Wars1 (Tryptophan--tRNA ligase, cytoplasmic), Mus musculus (entries 1 to 241 of 483)

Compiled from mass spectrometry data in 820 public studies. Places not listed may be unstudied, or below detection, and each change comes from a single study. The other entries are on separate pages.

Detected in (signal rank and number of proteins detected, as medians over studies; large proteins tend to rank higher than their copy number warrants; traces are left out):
• liver endothelial cells: no. 120 of 4100 (1 study)
• Paneth cells: no. 130 of 4600 (1 study)
• Paneth cells (Mus musculus with Salmonella enterica): no. 130 of 4600 (1 study)
• MH22a cells: no. 150 of 6300 (1 study)
• pancreas: no. 170 of 7000 (3 studies, 130 to 240)
• E0771 cells: no. 240 of 6000 (1 study)
• liver sinusoidal endothelial cells: no. 250 of 6500 (1 study)
• pericytes: no. 250 of 5000 (1 study)
• NSC-34 cells: no. 310 of 6300 (1 study)
• sperm: no. 250 of 4200 (3 studies, 170 to 740)
• peripheral nerve: no. 220 of 2900 (1 study)
• B16 cells: no. 300 of 5600 (1 study)
• activated splenocytes: no. 290 of 5000 (1 study)
• pancreatic cancer organoids: no. 310 of 5100 (1 study)
• glomeruli: no. 430 of 9700 (1 study)
• pancreatic islets: no. 350 of 5500 (7 studies, 330 to 490)
• cancer-associated fibroblasts: no. 370 of 5500 (1 study)
• IMG microglial cells: no. 440 of 7700 (2 studies, 340 to 550)
• mini-oocytes: no. 400 of 6000 (1 study)
• lung: no. 370 of 5000 (21 studies, middle half 240 to 600)
• B16-F10 cells: no. 470 of 7400 (1 study)
• MIN6 cells: no. 420 of 5600 (2 studies, 370 to 480)
• kidney glomerulus: no. 530 of 8800 (1 study)
• glomerular endothelial cells: no. 370 of 4000 (1 study)
• adipose tissue: no. 470 of 6500 (1 study)
• BMA3.1A7 cells: no. 450 of 5500 (1 study)
• lung tumor: no. 430 of 5000 (2 studies, 270 to 600)
• small cell lung cancer cells: no. 460 of 5700 (1 study)
• lymph node T cells: no. 510 of 7000 (1 study)
• prostate: no. 340 of 3100 (2 studies, 310 to 380)
• LM3 cells: no. 480 of 5800 (1 study)
• cortical neurons (Mus musculus with West Nile virus): no. 450 of 4800 (1 study)
• bEnd.3 cells: no. 470 of 5300 (2 studies)
• gastric epithelial cells: no. 430 of 4400 (1 study)
• sciatic nerve: no. 490 of 5500 (6 studies, 190 to 830)
• distal colon: no. 510 of 6000 (1 study)
• proximal colon: no. 510 of 5900 (1 study)
• Hoxb8 progenitor cells: no. 470 of 4800 (1 study)
• BV-2 cells: no. 530 of 6000 (5 studies, 440 to 780)
• colon: no. 400 of 3300 (12 studies, middle half 310 to 480)
• somites: no. 600 of 7500 (1 study)
• activated B cells: no. 610 of 7800 (2 studies, 320 to 890)
• anterior presomitic mesoderm: no. 600 of 7500 (1 study)
• posterior presomitic mesoderm: no. 610 of 7400 (1 study)
• embryonic cerebral cortex: no. 560 of 6200 (2 studies, 520 to 600)
• LLC cells: no. 530 of 5500 (1 study)
• iKras PDAC cells: no. 520 of 5100 (1 study)
• colon (Mus musculus with Citrobacter rodentium): no. 510 of 4700 (1 study)
• C2C12 myoblasts: no. 300 of 1700 (1 study)
• Th17 cells: no. 500 of 4600 (2 studies, 360 to 640)
• midbrain: no. 530 of 5100 (1 study)
• lung endothelial cells: no. 220 of 900 (1 study)
• intestinal epithelial cells: no. 640 of 7300 (1 study)
• visceral adipose tissue: no. 600 of 6300 (2 studies, 530 to 680)
• embryo head: no. 660 of 7400 (1 study)
• Neuro-2a cells: no. 550 of 5200 (4 studies, 520 to 1300)
• preCFU-E bone marrow progenitors: no. 510 of 4400 (1 study)
• neocortex: no. 550 of 5100 (1 study)
• spinal cord macrophages: no. 710 of 8400 (1 study)
• Th2 cells: no. 660 of 7200 (2 studies, 630 to 680)
• gastruloids: no. 560 of 5000 (1 study)
• retinal progenitor cells: no. 550 of 4700 (1 study)
• cultured hippocampal neurons: no. 530 of 4400 (1 study)
• spinal cord neural stem cells: no. 590 of 5400 (1 study)
• blood progenitor cells: no. 740 of 8300 (1 study)
• prefrontal cortex: no. 610 of 5600 (4 studies, 500 to 940)
• ventral tegmental area: no. 470 of 3200 (1 study)
• cytotoxic T cells: no. 690 of 6600 (5 studies, 640 to 920)
• natural killer cells: no. 570 of 4600 (2 studies, 550 to 600)
• immortalized macrophages: no. 500 of 3400 (2 studies, 170 to 820)
• reticulocytes: no. 380 of 2000 (1 study)
• CD8+ T cells: no. 690 of 6500 (15 studies, middle half 530 to 880)
• muscle-tendon junction: no. 500 of 3400 (1 study)
• Hepa 1-6 cells: no. 760 of 7800 (1 study)
• colonic mucus: no. 340 of 1500 (1 study)
• hippocampal neurons: no. 740 of 7300 (2 studies, 550 to 930)
• bone marrow inflammatory monocytes: no. 710 of 6700 (1 study)
• tenocytes: no. 680 of 6200 (1 study)
• Ba/F3 cells: no. 610 of 4900 (3 studies, 410 to 630)
• 3T3-L1 adipocytes: no. 480 of 3000 (1 study)
• primary neurons: no. 850 of 9200 (1 study)
• preMegE bone marrow progenitors: no. 580 of 4200 (1 study)
• thymus: no. 790 of 7800 (3 studies, 790 to 1300)
• peritoneal macrophages: no. 740 of 6800 (1 study)
• pluripotent stem cells: no. 760 of 7000 (1 study)
• muscle: no. 540 of 3500 (3 studies, 490 to 560)
• alveolar type 2 cells: no. 560 of 3700 (1 study)
• rectus femoris muscle: no. 480 of 2700 (1 study)
• N9 microglia: no. 750 of 6300 (1 study)
• colon secretory progenitor cells: no. 320 of 1100 (1 study)
• podocytes: no. 700 of 5500 (2 studies, 570 to 830)
• large intestine: no. 810 of 7300 (1 study)
• cecum: no. 620 of 4200 (1 study)
• activated T cells: no. 460 of 2300 (1 study)
• dorsal root ganglion: no. 860 of 7900 (3 studies, 790 to 1400)
• head: no. 740 of 5800 (1 study)
• T-cell blasts: no. 630 of 4100 (1 study)
• astrocytes: no. 810 of 6800 (2 studies, 540 to 1100)
• olfactory bulb: no. 600 of 3600 (3 studies, 450 to 660)
• neuroblastoma tumor: no. 900 of 8200 (2 studies, 630 to 1200)
• spleen T cells: no. 570 of 3300 (1 study)
• spinal cord: no. 580 of 3300 (6 studies, 410 to 740)
• left atrium: no. 740 of 5300 (2 studies, 640 to 830)
• full-grown oocytes: no. 570 of 3200 (2 studies, 430 to 720)
• epididymal white adipose tissue: no. 700 of 4600 (4 studies, 170 to 1300)
• cortical astrocytes: no. 830 of 6500 (1 study)
• jejunum: no. 760 of 5400 (3 studies, 600 to 960)
• spleen: no. 840 of 6600 (11 studies, middle half 690 to 940)
• CGR8 cells: no. 800 of 6000 (1 study)
• right atrium: no. 770 of 5500 (2 studies, 680 to 850)
• stomach: no. 900 of 7700 (3 studies, 780 to 1100)
• diaphragm: no. 810 of 6100 (1 study)
• embryo: no. 760 of 5400 (2 studies, 720 to 810)
• CD4+ T cells: no. 840 of 6600 (8 studies, middle half 580 to 1100)
• frontal cortex: no. 680 of 4200 (3 studies, 680 to 880)
• pancreatic epithelial cells: no. 770 of 5400 (1 study)
• small intestine: no. 820 of 6000 (2 studies, 640 to 990)
• colon epithelial cells: no. 720 of 4700 (5 studies, 620 to 900)
• corpus callosum: no. 760 of 5100 (2 studies, 640 to 870)
• preosteoclasts: no. 790 of 5600 (1 study)
• hepatoma cells: no. 990 of 8600 (1 study)
• neural retina: no. 840 of 6200 (2 studies, 550 to 1100)
• neural stem cells: no. 640 of 3600 (4 studies, 590 to 810)
• ileum: no. 430 of 1600 (3 studies, 410 to 500)
• MII oocytes: no. 780 of 5200 (3 studies, 580 to 1400)
• hypothalamus: no. 680 of 3900 (9 studies, middle half 480 to 730)
• MutuDC cells: no. 880 of 6400 (1 study)
• intestinal organoids: no. 740 of 4600 (3 studies, 520 to 1300)
• late 2-cell embryo: no. 800 of 5200 (2 studies, 440 to 1200)
• oocytes: no. 660 of 3600 (5 studies, 420 to 1200)
• immortalized bone marrow-derived macrophages: no. 740 of 4400 (5 studies, 670 to 1000)
• cortical neurons: no. 780 of 4900 (9 studies, middle half 540 to 940)
• NCU10K cells: no. 670 of 3600 (1 study)
• quadriceps muscle: no. 620 of 3100 (3 studies, 570 to 1300)
• fetal liver HSPCs: no. 690 of 3800 (1 study)
• brain: no. 780 of 4700 (44 studies, middle half 660 to 1000)
• embryonic stem cells: no. 800 of 5000 (25 studies, middle half 610 to 1200)
• hippocampal CA pyramidal cell layer: no. 710 of 3800 (1 study)
• TtT/GF cells: no. 520 of 2000 (1 study)
• Hoxb8-FL cells: no. 610 of 2600 (1 study)
• osteoclasts: no. 700 of 3400 (1 study)
• left ventricle: no. 830 of 4700 (6 studies, 550 to 1000)
• hematopoietic progenitor cells: no. 990 of 6600 (1 study)
• C2C12 cells: no. 950 of 6100 (2 studies, 850 to 1100)
• Hoxb8-derived macrophages: no. 880 of 5100 (2 studies, 870 to 880)
• hematopoietic stem cells: no. 860 of 4900 (2 studies, 810 to 910)
• fibroblasts: no. 980 of 6400 (2 studies, 960 to 1000)
• bone marrow pro/pre-B cells: no. 800 of 4200 (1 study)
• CT26 cells: no. 570 of 2100 (1 study)
• thoracic aorta: no. 1100 of 7900 (1 study)
• cerebral cortex: no. 840 of 4500 (15 studies, middle half 630 to 1000)
• T cells: no. 980 of 6100 (3 studies, 740 to 2100)
• NIH-3T3 cells: no. 810 of 4300 (9 studies, middle half 590 to 1000)
• cortex: no. 720 of 3400 (4 studies, 650 to 770)
• late 1-cell embryo: no. 900 of 5200 (2 studies, 520 to 1300)
• colon absorptive progenitor cells: no. 510 of 1600 (1 study)
• muscle satellite cells: no. 650 of 2700 (1 study)
• cardiac outflow tract: no. 1000 of 6200 (1 study)
• colon crypt stem cells: no. 510 of 1600 (1 study)
• colon enterocytes: no. 500 of 1500 (1 study)
• heart left ventricle: no. 830 of 4200 (5 studies, 390 to 1200)
• B cells: no. 1000 of 6000 (3 studies, 840 to 1200)
• skin fibroblasts: no. 940 of 5400 (1 study)
• hippocampus: no. 830 of 4100 (42 studies, middle half 700 to 980)
• splenic CD4+ T cells: no. 530 of 1700 (1 study)
• lineage-negative bone marrow cells: no. 820 of 4000 (1 study)
• right ventricle: no. 900 of 4800 (4 studies, 860 to 1100)
• cortical cultures (Mus musculus with Human alphaherpesvirus 1): no. 830 of 4100 (1 study)
• neural progenitor cells: no. 630 of 2400 (3 studies, 480 to 1000)
• dentate gyrus granule cell layer: no. 800 of 3700 (1 study)
• lymph node fibroblastic reticular cells: no. 690 of 2800 (1 study)
• gonadal adipose tissue: no. 1100 of 6400 (1 study)
• forebrain: no. 900 of 4700 (2 studies, 790 to 1000)
• cortico-hippocampal neurons: no. 810 of 3800 (1 study)
• cardiac endothelial cells: no. 610 of 2100 (1 study)
• soleus muscle: no. 780 of 3500 (8 studies, middle half 610 to 1100)
• brainstem: no. 770 of 3300 (1 study)
• induced regulatory T cells: no. 820 of 3800 (1 study)
• blood myeloid cells: no. 1000 of 6000 (1 study)
• muscle stem cells: no. 1000 of 5900 (2 studies, 830 to 1200)
• calvarial osteoblasts: no. 940 of 4800 (1 study)
• cortical cultures: no. 880 of 4200 (1 study)
• subcutaneous adipose tissue: no. 1100 of 6200 (2 studies, 740 to 1400)
• skeletal muscle endothelial cells: no. 390 of 810 (1 study)
• Pfa1 cells: no. 870 of 4100 (1 study)
• cerebellum: no. 920 of 4500 (10 studies, middle half 840 to 980)
• RAW264.7 cells: no. 960 of 4900 (5 studies, 540 to 1300)
• colon epithelium (Mus musculus with Citrobacter rodentium): no. 1100 of 6300 (1 study)
• subcutaneous white adipose tissue: no. 1100 of 6100 (3 studies, 680 to 1400)
• paw skin: no. 1200 of 6900 (2 studies)
• heart infarct border zone: no. 750 of 2900 (1 study)
• spinal cord stem cell cultures: no. 980 of 4900 (1 study)
• brain endothelial cells: no. 920 of 4300 (5 studies, 610 to 1200)
• lens: no. 780 of 3100 (2 studies, 670 to 880)
• pre-B cells: no. 770 of 3000 (2 studies, 700 to 840)
• mixed forebrain culture: no. 820 of 3300 (1 study)
• striatum: no. 990 of 4900 (10 studies, middle half 770 to 1100)
• spleen B cells: no. 1100 of 5900 (2 studies, 840 to 1300)
• cultured microglia: no. 1200 of 7000 (1 study)
• microglia: no. 1100 of 6000 (9 studies, middle half 630 to 1200)
• intestinal crypts: no. 880 of 3800 (2 studies, 260 to 1500)
• retina: no. 800 of 3100 (15 studies, middle half 700 to 940)
• naive CD8+ T cells: no. 1000 of 4700 (2 studies, 760 to 1200)
• glomerulus: no. 960 of 4200 (5 studies, 550 to 1900)
• brown adipose tissue: no. 970 of 4300 (11 studies, middle half 720 to 1100)
• nucleus accumbens: no. 610 of 1700 (4 studies, 590 to 630)
• C2C12 myotubes: no. 900 of 3700 (4 studies, 560 to 2100)
• ventral mesencephalon: no. 570 of 1500 (1 study)
• AML12 cells: no. 960 of 4100 (3 studies, 650 to 1000)
• CLU177 cells: no. 970 of 4100 (1 study)
• ileum (Mus musculus with Schistosoma mansoni): no. 490 of 1100 (1 study)
• lung adenocarcinoma cells: no. 1100 of 5500 (1 study)
• peritoneal mast cells: no. 1000 of 4700 (1 study)
• peritoneal exudate cells: no. 1000 of 4700 (1 study)
• bone marrow monocytes: no. 980 of 4100 (1 study)
• germinal vesicle oocytes: no. 940 of 3800 (2 studies, 840 to 1000)
• medial forebrain bundle: no. 600 of 1500 (1 study)
• dentate gyrus: no. 960 of 3800 (2 studies, 760 to 1200)
• J774A.1 cells: no. 1200 of 5900 (1 study)
• kidney medullary cells: no. 1000 of 4200 (1 study)
• lens fiber cells: no. 750 of 2300 (1 study)
• blastocyst: no. 1000 of 4300 (4 studies, 840 to 1800)
• lung fibroblasts: no. 1300 of 7100 (1 study)
• tendon: no. 960 of 3600 (1 study)
• testis: no. 1200 of 5900 (7 studies, 840 to 2100)
• nucleus pulposus: no. 1000 of 4300 (1 study)
• embryonic fibroblasts: no. 1100 of 4800 (26 studies, middle half 830 to 1300)
• submandibular gland: no. 1000 of 3900 (1 study)
• morula: no. 940 of 3300 (3 studies, 740 to 1200)
• gastrocnemius muscle: no. 920 of 3100 (6 studies, 640 to 1100)
• bone marrow-derived macrophages: no. 990 of 3500 (12 studies, middle half 890 to 1100)
• spermatogonia: no. 1300 of 5900 (2 studies, 840 to 1700)
• cortical thymic epithelial cells: no. 910 of 2900 (1 study)
• intestine: no. 1300 of 6000 (4 studies, 840 to 2000)
• granulosa cells: no. 950 of 3200 (1 study)
• lung neutrophils: no. 1100 of 4000 (2 studies, 990 to 1100)
• round spermatids: no. 1300 of 6100 (2 studies, 1100 to 1600)
• skeletal muscle: no. 970 of 3300 (15 studies, middle half 730 to 1200)
• lung tumor-derived cells: no. 730 of 1800 (1 study)
• γδT17 cells: no. 1300 of 6100 (1 study)
• mast cells: no. 1400 of 6600 (1 study)